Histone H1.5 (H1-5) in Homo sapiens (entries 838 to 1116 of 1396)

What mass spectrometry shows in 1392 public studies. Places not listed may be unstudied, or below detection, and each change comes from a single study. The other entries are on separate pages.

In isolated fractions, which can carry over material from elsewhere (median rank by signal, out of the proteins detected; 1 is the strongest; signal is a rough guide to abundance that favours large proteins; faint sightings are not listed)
- Jurkat cells, extracellular vesicles — rank 20 of 1600 (1 study)
- BxPC-3 cells, extracellular vesicles — rank 31 of 3600 (2 studies, 3 to 59)
- 16HBE14o- cells, microvesicles — rank 33 of 3800 (1 study)
- iPSC-derived motor neurons, synaptosomes — rank 33 of 3300 (1 study)
- SH-SY5Y cells, extracellular neuromelanin-like granules — rank 28 of 1900 (1 study)
- naive pluripotent stem cells, chromatin — rank 52 of 5600 (1 study)
- kidney organoids, cellular fraction — rank 45 of 4100 (1 study)
- SupT1 cells, virions (Homo sapiens with Human immunodeficiency virus 1) — rank 15 of 370 (1 study)
- SW480 cells, extracellular vesicles — rank 38 of 2000 (1 study)
- H1299 cells, nuclear inclusions — rank 50 of 3300 (1 study)
- cerebral organoids, extracellular vesicles — rank 31 of 1300 (1 study)
- MIA PaCa-2 cells, membranes — rank 42 of 2300 (1 study)
- umbilical vein endothelial cells, mitochondria — rank 49 of 2900 (1 study)
- activated naive B cells, organelles — rank 20 of 470 (1 study)
- stomach, ultrafiltrate below 10 kDa — rank 39 of 1700 (1 study)
- NLF cells, plasma membrane — rank 64 of 4300 (1 study)
- AGS cells, extracellular vesicles — rank 37 of 1400 (1 study)
- virions (Zaire ebolavirus with Homo sapiens) — rank 58 of 3300 (1 study)
- Jurkat cells, SMA-resistant membranes — rank 41 of 1500 (1 study)
- RPE-1 cells, cell-derived extracellular matrix — rank 37 of 1200 (1 study)
- MCF7 cells, membrane and organelle fraction — rank 47 of 1800 (1 study)
- cardiac progenitor cells, extracellular vesicles — rank 34 of 880 (1 study)
- iPSC-derived cardiac fibroblast matrix, decellularized extracellular matrix — rank 87 of 5700 (1 study)
- Huh7 cells, nucleus — rank 81 of 4200 (1 study)
- T47D cells, mitochondria — rank 59 of 2100 (1 study)
- AGS cells, extracellular vesicles (Homo sapiens with Helicobacter pylori) — rank 53 of 1600 (1 study)
- KG-1a cells, SMA-resistant membranes — rank 74 of 2700 (1 study)
- neutrophils, neutrophil extracellular traps — rank 38 of 640 (1 study)
- granulosa cells, culture medium — rank 14 of 85 (1 study)
- podocytes, integrin adhesion complexes — rank 26 of 280 (1 study)
- 16HBE14o- cells, microvesicles (Homo sapiens with Mycobacteroides abscessus) — rank 110 of 4500 (1 study)
- wound fluid, peptide fraction (<30 kDa filtrate) — rank 48 of 840 (1 study)
- SK-OV-3 cells, extracellular vesicles — rank 58 of 1200 (1 study)
- SK-N-AS cells, plasma membrane — rank 120 of 4400 (1 study)
- RPE1 cells, chromatin — rank 120 of 4600 (1 study)
- lung fibroblasts, extracellular matrix — rank 52 of 850 (1 study)
- activated naive B cells, cytoplasm — rank 43 of 560 (1 study)
- NCI-H358 tumoroids, extracellular matrix extract — rank 93 of 2500 (1 study)
- REH cells, nucleus — rank 70 of 1400 (1 study)
- SH-SY5Y cells, plasma membrane — rank 130 of 4600 (1 study)
- spinal microtissues, culture medium — rank 56 of 830 (1 study)
- glioblastoma CUSA fluid, <10 kDa fraction — rank 15 of 59 (1 study)
- neutrophils, cytosol — rank 62 of 980 (2 studies, 51 to 72)
- neuroblastoma xenograft, plasma membrane — rank 130 of 4400 (1 study)
- NBL-S cells, plasma membrane — rank 150 of 4800 (1 study)
- bronchial epithelial cells, mucus — rank 140 of 4000 (1 study)
- engineered vascular tissue, soluble extract — rank 200 of 8100 (1 study)
- trophectoderm stem cells, nanovesicles — rank 100 of 2100 (1 study)
- CD14+ monocytes, cell surface — rank 50 of 500 (1 study)
- activated naive B cells, nucleus — rank 22 of 86 (1 study)
- NB-EBC1 cells, plasma membrane — rank 170 of 5000 (1 study)
- HL-60 cells, culture medium — rank 26 of 110 (1 study)
- skin fibroblasts, extracellular vesicles — rank 57 of 520 (1 study)
- Huh7 cells, polysomes (Homo sapiens with Poliovirus) — rank 81 of 990 (1 study)
- CD8+ T cells, extracellular vesicles — rank 65 of 580 (1 study)
- dermal fibroblasts, extracellular matrix — rank 100 of 1400 (1 study)
- Huh7 cells, polysomes (Homo sapiens with Zika virus) — rank 86 of 960 (1 study)
- brain microvascular endothelial cells, extracellular vesicles — rank 110 of 1500 (2 studies, 26 to 190)
- Huh7 cells, polysomes — rank 88 of 990 (1 study)
- breast, extracellular matrix — rank 65 of 540 (1 study)
- nasal epithelial cells, mucus — rank 180 of 4000 (1 study)
- activated naive B cells, membranes — rank 49 of 290 (1 study)
- H9 embryonic stem cells, acid extractome — rank 31 of 110 (1 study)
- fibroblasts, nucleus — rank 240 of 6600 (1 study)
- Huh7 cells, polysomes (Homo sapiens with Dengue virus) — rank 88 of 880 (1 study)
- fibroblasts, nucleus (Homo sapiens with Murine respirovirus) — rank 240 of 6600 (1 study)
- Caco-2 cells, extracellular vesicles — rank 120 of 1700 (1 study)
- Huh7 cells, culture medium — rank 110 of 1400 (1 study)
- HT-29 cells, extracellular vesicles — rank 150 of 2300 (1 study)
- HaCaT cells, culture medium — rank 110 of 1300 (1 study)
- vascular smooth muscle cells, extracellular vesicles — rank 150 of 2300 (2 studies, 130 to 170)
- COLO 205 cells, extracellular vesicles — rank 140 of 2100 (1 study)
- MOLM-14 cells, extracellular vesicles — rank 170 of 2800 (1 study)
- KM12L4a cells, culture medium — rank 170 of 2700 (1 study)
- SK-N-BE(2)-C cells, plasma membrane — rank 240 of 4900 (1 study)
- AMO-1 cells, cell surface — rank 200 of 3400 (1 study)
- metastatic melanoma tissue, extracellular vesicles — rank 280 of 6000 (1 study)
- 786-O cells, extracellular vesicles — rank 94 of 690 (1 study)
- trophectoderm stem cells, cell surface — rank 110 of 1000 (1 study)
- MIA PaCa-2 cells, cell surface — rank 140 of 1300 (1 study)
- NGP cells, plasma membrane — rank 280 of 5500 (1 study)
- saliva, extracellular vesicles — rank 130 of 1100 (1 study)
- THP-1 macrophages, culture medium — rank 130 of 970 (3 studies, 38 to 130)
- lung cancer cell lines, culture medium — rank 270 of 4100 (1 study)
- 16HBE14o- cells, extracellular vesicles — rank 120 of 830 (1 study)
- Kelly cells, plasma membrane — rank 250 of 3400 (1 study)
- 3D bone model, culture medium — rank 200 of 2300 (1 study)
- colorectal cancer cell lines, culture medium — rank 280 of 4100 (1 study)
- liver, RIPA-soluble fraction — rank 220 of 2200 (1 study)
- liver, RIPA-insoluble fraction — rank 190 of 1600 (1 study)
- K562 cells, extracellular vesicles — rank 160 of 1200 (1 study)
- endothelial cell-pericyte junctions, cell-cell junctions — rank 120 of 630 (1 study)
- colorectal cancer organoids, culture medium — rank 300 of 3700 (1 study)
- PANC-1 cells, cell surface — rank 190 of 1400 (1 study)
- K562 cells, lysosomes — rank 300 of 3700 (1 study)
- MDA-MB-231 cells, mitochondria — rank 230 of 2100 (1 study)
- monocyte-derived macrophages, cell surface — rank 150 of 890 (1 study)
- Jurkat cells, nucleus — rank 230 of 1900 (1 study)
- CD4+ T cells, cell surface — rank 110 of 420 (1 study)
- umbilical vein endothelial cells, mitochondria (Homo sapiens with Acinetobacter baumannii) — rank 270 of 2600 (1 study)
- pancreatic cancer cell lines, nucleus — rank 290 of 2800 (1 study)
- H1299 cells, extracellular vesicles — rank 140 of 640 (1 study)
- U937 cells, culture medium — rank 270 of 2100 (1 study)
- placenta, extracellular matrix — rank 190 of 1100 (1 study)
- UM-UC-3 cells, extracellular matrix — rank 150 of 650 (1 study)
- pancreatic cancer cell lines, culture medium — rank 390 of 4100 (1 study)
- NALM-6 cells, SMA-resistant membranes — rank 150 of 580 (1 study)
- iPSC-derived cardiomyocytes, culture medium — rank 250 of 1500 (1 study)
- cancer-associated fibroblasts, culture medium — rank 420 of 4100 (1 study)
- induced pluripotent stem cells, mitochondria-enriched membranes — rank 370 of 3300 (1 study)
- MOLM-13 cells, mitochondria — rank 300 of 2100 (1 study)
- primary NK cells, extracellular vesicles — rank 280 of 1700 (1 study)
- MRC-5 cells, extracellular vesicles — rank 190 of 830 (1 study)
- HEK293T cells, microsomes — rank 500 of 5600 (1 study)
- PNT2 cells, membranes — rank 370 of 3000 (1 study)
- SH-SY5Y cells, cell surface — rank 320 of 2300 (1 study)
- regulatory T cells, extracellular vesicles — rank 200 of 840 (1 study)
- neuroblastoma tumoroids, culture medium — rank 240 of 1200 (1 study)
- MCF7 cells, extracellular vesicles — rank 310 of 2100 (3 studies, 82 to 670)
- CD4+ T cells, extracellular vesicles — rank 220 of 1000 (1 study)
- ASC52telo cells, extracellular vesicles — rank 420 of 3700 (1 study)
- fetal cortex cerebroids, soluble ECM fraction — rank 380 of 2800 (1 study)
- SK-BR-3 cells, membranes — rank 360 of 2500 (1 study)
- apoptotic bodies, extracellular vesicles — rank 360 of 2200 (1 study)
- natural killer cells, extracellular vesicles — rank 200 of 700 (1 study)
- T24 cells, extracellular matrix — rank 230 of 880 (1 study)
- HBEC34-KT cells, culture medium — rank 540 of 5000 (1 study)
- KU812 cells, RNA-binding proteome — rank 300 of 1400 (1 study)
- SiHa cells, cytoplasm — rank 380 of 2200 (1 study)
- circulating angiogenic cells, culture medium — rank 280 of 1100 (1 study)
- SW480 cells, culture medium — rank 610 of 5100 (1 study)
- BV-173 cells, cell surface — rank 440 of 2500 (1 study)
- MCF-12F cells, mitochondria — rank 400 of 2100 (1 study)
- MM.1S cells, cell surface — rank 470 of 2900 (1 study)
- Caco-2 cells, culture medium — rank 420 of 2100 (2 studies, 370 to 470)
- SEM cells, cell surface — rank 470 of 2400 (1 study)
- KE-37 cells, centrosomes — rank 530 of 3000 (1 study)
- glomerulus, extracellular matrix-enriched fraction — rank 320 of 1100 (1 study)
- COLO 205 cells, culture medium — rank 460 of 2200 (1 study)
- MEG-01 cells, secretome — rank 490 of 2300 (1 study)
- BEL-1 cells, cell surface — rank 500 of 2300 (1 study)
- fibroblasts, mitochondria — rank 520 of 2300 (1 study)
- urine, extracellular vesicles — rank 460 of 1700 (2 studies, 150 to 770)
- skin, cellular extract — rank 420 of 1500 (1 study)
- fibroblasts, mitochondria-enriched membranes — rank 620 of 3100 (1 study)
- dental pulp stem cells, culture medium — rank 540 of 2300 (1 study)
- rhabdomyosarcoma cells, membranes — rank 650 of 3300 (1 study)
- K562 cells, lysosomal insoluble fraction — rank 680 of 3600 (1 study)
- A549 cells, late endosomes (Homo sapiens with Influenza A virus) — rank 970 of 7200 (1 study)
- MIA PaCa-2 cells, culture medium — rank 580 of 2600 (1 study)
- iPSC-derived cortical neurons, insoluble fraction — rank 650 of 3200 (1 study)
- skin, amyloid fibril extract — rank 500 of 1900 (1 study)
- mesenchymal stromal cells, extracellular vesicles — rank 550 of 2200 (1 study)
- MDA-MB-468 cells, culture medium — rank 580 of 2400 (1 study)
- RS4;11 cells, cell surface — rank 620 of 2600 (1 study)
- LoVo cells, culture medium — rank 560 of 2100 (1 study)
- myotubes, culture medium — rank 610 of 2500 (1 study)
- BxPC-3 cells, culture medium — rank 620 of 2600 (1 study)
- REH cells, cell surface — rank 590 of 2300 (1 study)
- SUP-B15 cells, cell surface — rank 610 of 2300 (1 study)
- breast fibroblasts, extracellular vesicles — rank 550 of 1900 (1 study)
- TOM-1 cells, cell surface — rank 640 of 2300 (1 study)
- pancreatic cancer cell lines, cell surface — rank 800 of 3600 (1 study)
- cerebral cortex, microvessels — rank 1100 of 6100 (1 study)
- pancreatic ductal adenocarcinoma cells, secretome — rank 880 of 3100 (1 study)
- NCCIT cells, membranes — rank 980 of 3400 (1 study)
- liver, low-speed pellet — rank 1100 of 3600 (1 study)
- A549 cells, early endosomes (Homo sapiens with Influenza A virus) — rank 1600 of 7400 (1 study)
- fibroblasts, organelles — rank 1600 of 6700 (1 study)
- IMR-90 cells, soluble fraction — rank 1900 of 7100 (1 study)

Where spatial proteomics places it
- nucleus — U2OS cells, liver, SGBS adipocytes, iNeurons
- chromatin — THP-1 cells, CFBE41o- cells, A549 cells
- mitochondrion (UniProt gives nucleus and chromosome) — MRC-5 cells, HFFF2 cells

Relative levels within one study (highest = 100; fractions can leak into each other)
- ABC-1 cells 100, RERF-LC-KJ cells 21, PC-3 cells 5
- MCF7 cells 100, LCC2 cells 90, HCC70 cells 78, HCC1187 cells 72, down to HCC1569 cells 42
- MCF7 cells 100, HCC1419 cells 79, CAL-51 cells 74, SUM149PT cells 70, down to HCC38 cells 50
- Kupffer cells 100, liver sinusoidal endothelial cells 14, hepatic stellate cells 4, hepatocytes 2
- embryoid bodies 100, induced pluripotent stem cells 57, foreskin fibroblasts 57
- HT-29 cells 100, induced pluripotent stem cells 63, RKO cells 42
- embryoid bodies 100, embryonic stem cells 72, foreskin fibroblasts 40
- embryoid bodies 100, embryonic stem cells 83, foreskin fibroblasts 49
- ECRF24 cells 100, Caki-1 cells 86, Caki-2 cells 22
- BT-20 cells 100, MCF7 cells 22, HCC1937 cells 10, MDA-MB-415 cells 7, down to T47D cells 4
- stratum corneum 100, epidermis 78, subcutis 14, dermis 5
- PL-21 cells 100, OCI-AML2 cells 95, ML-2 cells 93, MOLM-13 cells 87, down to PLB-985 cells 3
- RPMI-7951 cells 100, SK-MEL-1 cells 65, SK-MEL-3 cells 36, A375 cells 32, down to SH-4 cells 1
- SU.86.86 cells 100, TT cells 93, COR-L24 cells 1, KYSE-270 cells 1
- medial ganglionic eminence 100, lateral ganglionic eminence 75, dorsal subventricular zone 41, cerebral cortex 32, down to spinal cord 8
- induced pluripotent stem cells 100, iPSC-derived endothelial cells 11, HUVEC 10
- fractions of trophectoderm stem cells: nanovesicles 100, whole 39
- vertebra 100, pelvis 84, skull 33
- stromal vascular fraction 100, white adipose tissue 58, adipocytes 9
- RPE1 cells 100, U2OS cells 15, HCT116 cells 13, HEK293T cells 13
- SNU-387 cells 100, PH5CH hepatocytes 92, HLF cells 69, Huh7 cells 65, down to SNU-182 cells 11
- Jurkat cells 100, LPS141 cells 72, A431 cells 63, MCF7 cells 57, down to NCI-H2030 cells 1
- H929 cells extracellular vesicles 100, MM.1S cells extracellular vesicles 14, U266 cells extracellular vesicles 1
- AsPC-1 cells 100, PANC-1 cells 85, MIA PaCa-2 cells 82, Panc 10.05 cells 34, down to SW1990 cells 11
- Jurkat cells 100, GAMG cells 75, MCF7 cells 65, LNCaP cells 60, down to K562 cells 1
- PH5CH-LTm cells 100, SNU-387 cells 92, PH5CH cells 84, PH5CM-LTb1 cells 68, down to SNU-182 cells 10
- NBL-S cells 100, SH-SY5Y cells 49, NLF cells 12
- astrocytes membranes 100, GIN31 cells membranes 43, GIN28 cells membranes 37, GIN8 cells membranes 18
- pancreatic stellate cells 100, PANC-1 cells 58, PANC-1 and stellate cell co-culture 46
- ES-2 cells 100, IGROV1 cells 83, A2780 cells 68, CaOV3 cells 40, down to KURAMOCHI cells 26
- gastric tumor tissue immune cells 100, gastric tumor stroma 20, gastric tumor tissue 6
- fractions of neural stem cells: nucleus 100, whole 50, cytosol 26
- T47D cells mitochondria 100, MDA-MB-231 cells mitochondria 25, MCF-12F cells mitochondria 11
- NOMO-1 cells 100, MOLM-16 cells 74, K562 cells 12
- fractions of MDA-MB-231 cells: small extracellular vesicles 100, large extracellular vesicles 82, motile vesicles 17, blebbisomes 5

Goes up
- gemcitabine plus JNK-IN-8 vs gemcitabine alone — human A375 melanoma cells — 1.5-fold (n=3)
- TGS1 knockdown vs control shRNA — human acute myeloid leukaemia cells — 1.9-fold (n=3)
- SARS-CoV-2 infection vs mock — primary human brain astrocytes cultured from healthy cortical tissue — 1.6-fold (n=3)
- HIV-1 and SARS-CoV-2 co-infection vs mock — primary human brain astrocytes cultured from healthy cortical tissue — 2.2-fold (n=3)
- MitoQ vs untreated — human BE(2)-C MYCN-amplified neuroblastoma cells — 1.9-fold (n=3)
- CHIR99021 vs untreated — concentrated conditioned medium of human bone marrow-derived multipotent stromal cells cultured in serum-free medium — 2.3-fold (n=4)
- CHIR99021 plus IFN-gamma vs IFN-gamma alone — concentrated conditioned medium of human bone marrow-derived multipotent stromal cells cultured in serum-free medium — 2.2-fold (n=4)
- prototypic OROV BeAn infection vs mock — brain organoids derived from human induced pluripotent stem cells — 1.7-fold (n=3)
- triple-negative breast tumor vs matched adjacent non-tumor tissue — surgically resected breast tissue from patients with triple-negative breast cancer — 3.5-fold (n=9)
- 3D culture vs 2D culture — human C3A hepatocellular carcinoma cells — 2.4-fold (n=3)
- atheromatous plaque vs healthy artery — human carotid artery tissue — quantified only in Atheroma (n=5)
- complicated lesion vs healthy artery — human carotid artery tissue — quantified only in Complicated lesion (n=5)
- development group (neonates and infants) vs children and adults — brain microvessels isolated from post-mortem human cortex — 10-fold (n=10)
- day 25 vs day 0 of differentiation — human cerebral organoids derived from stem cells — 4.3-fold (n=4)
- colorectal cancer tumor vs adjacent normal tissue — colon tissue from colorectal cancer patients — 1.9-fold (n=45)
- interferon gamma (600 ng/ml, 48 h) vs DMSO vehicle control — colorectal cancer patient-derived organoid cells expanded in culture — 1.5-fold (n=3)
- embryoid bodies vs iPSCs — embryoid bodies differentiated from human hi12 iPSCs vs human hi12 induced pluripotent stem cells — 1.7-fold (n=3)
- embryoid body differentiation vs undifferentiated stem cells — embryoid bodies differentiated from human H9 embryonic stem cells vs human H9 embryonic stem cells — 1.4-fold (n=3)
- polychromatophilic stage vs late basophilic stage — FACS-sorted erythroid cells from in vitro differentiation of human CD34+ hematopoietic stem and progenitor cells — 1.8-fold (n=4)
- STIL vs FOXJ1-negative epithelium — laser-microdissected epithelial cells from human fallopian tube lesions and high-grade serous carcinoma — 2.2-fold (n=8)
- invasive carcinoma vs FOXJ1-negative epithelium — laser-microdissected epithelial cells from human fallopian tube lesions and high-grade serous carcinoma — 4-fold (n=6)
- V8 protease (24 h) vs vehicle control — culture medium of human HaCaT keratinocytes — 1.6-fold (n=5)
- SMARCA4 knockdown vs control — human HDMB03 Group 3 medulloblastoma cells — 1.9-fold (n=4)
- Barth syndrome vs non-failing donors — left ventricular heart tissue of humans — 2.5-fold (n=13)
- day 11 vs day 7 of culture — human hematopoietic stem cells cultured ex vivo — 2.6-fold (n=4)
- MVA infection (18 h) vs mock-infected — human HFFF-TERT telomerase-immortalised foreskin fibroblasts — 1.3-fold (n=2)
- 5 uM alpha-amanitin (24 h) vs DMSO control — secretome (conditioned medium) of human Huh-7 cells — 1.4-fold (n=2)
- day 7 vs day 0 of differentiation — human imBMEP-A immortalized bone marrow erythroid progenitor cells — 2.7-fold (n=8)
- Ngn2-induced neurons (18 days) vs hiPSCs — human hiPSC-derived Ngn2-induced neurons vs human hiPSCs — 3-fold (n=2)
- CCPG1 loss added to FAM134A/B/C and TEX264 quadruple knockout (quintuple vs quadruple knockout) — day-12 induced neurons derived from human H9 embryonic stem cells — 1.3-fold (n=3)
- iPSC 201B7 vs parental dermal fibroblasts — human induced pluripotent stem cells 201B7 vs human dermal fibroblasts HDF1388 in culture — 3-fold (n=3)
- aneurysm tissue without thrombus vs control aorta — infrarenal abdominal aorta tissue from human adults — 17-fold (n=5)
- day 3 of neuronal differentiation vs undifferentiated iPSCs — human KOLF2.1J iPSCs differentiated into neurons in culture — 1.9-fold (n=5)
- day 7 of neuronal differentiation vs undifferentiated iPSCs — human KOLF2.1J iPSCs differentiated into neurons in culture — 2.3-fold (n=5)
- day 10 of neuronal differentiation vs undifferentiated iPSCs — human KOLF2.1J iPSCs differentiated into neurons in culture — 1.7-fold (n=5)
- day 1 vs day 0 of doxycycline-induced NGN3 differentiation — human NGN3-inducible iPSC-derived neurons (NGN3m line) differentiated in culture — 1.6-fold (n=3)
- day 3 vs day 0 of doxycycline-induced NGN3 differentiation — human NGN3-inducible iPSC-derived neurons (NGN3m line) differentiated in culture — 2.8-fold (n=3)
- day 5 vs day 0 of doxycycline-induced NGN3 differentiation — human NGN3-inducible iPSC-derived neurons (NGN3m line) differentiated in culture — 2.7-fold (n=3)
- H1N1 (MOI 5, 5 days) vs mock infection — human iPSC-derived (KOLF2.1J) neurons differentiated for 21 days — 1.8-fold (n=3)
- day 4 of differentiation vs day 0 iPSCs — human Ff-I01 iPSCs differentiated into hepatocyte-like cells in 2D culture — 3.2-fold (n=2)
- day 7 of differentiation vs day 0 iPSCs — human Ff-I01 iPSCs differentiated into hepatocyte-like cells in 2D culture — 3.2-fold (n=3)
- day 9 of differentiation vs day 0 iPSCs — human Ff-I01 iPSCs differentiated into hepatocyte-like cells in 2D culture — 2.6-fold (n=3)
- day 11 of differentiation vs day 0 iPSCs — human Ff-I01 iPSCs differentiated into hepatocyte-like cells in 2D culture — 3.1-fold (n=3)
- day 13 of differentiation vs day 0 iPSCs — human Ff-I01 iPSCs differentiated into hepatocyte-like cells in 2D culture — 1.4-fold (n=3)
- activation for 18 h vs unstimulated — human Jurkat T cells — 2.7-fold (n=3)
- heat shock (1 h recovery) vs mock shock — NP-40-soluble proteins of human K562 cells — 1.7-fold (n=3)
- chromophobe renal cell carcinoma tumour vs adjacent healthy kidney tissue — adjacent non-tumour kidney tissue from patients with chromophobe renal cell carcinoma — quantified only in chRCC tumour (n=10)
- hepatocellular carcinoma tumor vs adjacent non-tumor tissue — liver tissue from patients with hepatocellular carcinoma — 4.1-fold (n=124)
- lymphocyte-rich hepatocellular carcinoma vs adjacent normal tissue — formalin-fixed paraffin-embedded liver tissue from patients with hepatocellular carcinoma — 2.1-fold (n=13)
- hepatocellular carcinoma tumor vs adjacent non-tumorous liver — immune cell-depleted cell pellets (tumor, hepatocyte and stromal cells) from liver tissue of patients with hepatocellular carcinoma — 3.5-fold (n=29)
- severe alcohol-related hepatitis vs healthy liver — RIPA-soluble protein fraction of human liver tissue — 1.8-fold (n=11)
- autoimmune hepatitis vs metabolic dysfunction-associated steatotic liver disease — liver tissue of adults — 2-fold (n=15)
- lung tumor vs normal tumor-adjacent tissue — lung tissue of non-small cell lung cancer patients — 2.3-fold (n=25)
- CL1-5 cell line vs CL1-0 cell line — membrane proteins from human lung adenocarcinoma cell lines — 3.1-fold (n=3)
- large cell neuroendocrine carcinoma vs adenocarcinoma — early-stage non-small cell lung cancer tumours — 1.5-fold (n=10)
- co-culture with neural progenitor cells vs spheroids alone — human MCF-7 breast cancer cells FACS-sorted from 3D spheroids — 2-fold (n=4)
- long-term estrogen-deprived (LTED) vs parental, both serum-starved and unstimulated — human MCF7 breast cancer cells — 1.6-fold (n=3)
- tamoxifen-resistant (TAMR) vs parental, both serum-starved and unstimulated — human MCF7 breast cancer cells — 1.8-fold (n=3)
- radioresistant vs parental (radiosensitive) — human MDA-MB-231 triple-negative breast cancer cells — 30-fold (n=3)
- wild-type COX4I1 cDNA vs empty vector — mitochondria isolated from COX4I1-knockout human MOLM-13 leukemia cells — 1.5-fold (n=3)
- 100 nM crenolanib vs DMSO control — human MOLM-14 acute myeloid leukemia cells — 1.6-fold (n=3)
- crenolanib plus HPI-1 combination vs DMSO control — human MOLM-14 acute myeloid leukemia cells — 1.4-fold (n=3)
- pancreatoblastoma vs normal — formalin-fixed paraffin-embedded pancreas tissue from people — 2-fold (n=9)
- pancreatoblastoma vs acinar cell carcinoma — formalin-fixed paraffin-embedded pancreas tissue from people — 2.9-fold (n=10)
- SHP099 vs DMSO — conditioned medium of human pancreatic stellate cells — 2.2-fold (n=3)
- crenolanib vs PDGFB — conditioned medium of human pancreatic stellate cells — 1.7-fold (n=3)
- signet ring carcinoma cells vs non-cancerous epithelial cells — laser-microdissected cells from formalin-fixed prostate tissue of a patient with signet ring cell carcinoma — 10-fold (n=3)
- 10 µM TBBPA vs DMSO (8 days) — in vitro differentiated human SGBS adipocytes — 2.1-fold (n=4)
- 4 days vs 0 min of differentiation — human pluripotent stem cells differentiating into cerebral organoids — 1.5-fold (n=4)
- 8 days vs 0 min of differentiation — human pluripotent stem cells differentiating into cerebral organoids — 1.6-fold (n=4)
- postoperative leakage vs no leakage, day 3 after surgery — postoperative abdominal drain fluid from patients after pancreatic surgery — 1.8-fold (n=14)